## FDXR, NADPH:adrenodoxin oxidoreductase, mitochondrial, Cavia porcellus

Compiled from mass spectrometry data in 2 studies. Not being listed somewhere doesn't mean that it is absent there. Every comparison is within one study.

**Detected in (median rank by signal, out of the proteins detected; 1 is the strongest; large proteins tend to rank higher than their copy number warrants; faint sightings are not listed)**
- sclera; no. 2600 of 6100 (1 study)
- choroid; no. 4100 of 6700 (1 study)
- retina; no. 4100 of 6600 (1 study)

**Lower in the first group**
- left ventricle free wall of guinea pig hearts | aortic constriction plus isoproterenol heart failure vs sham control | 1.3× (n=4)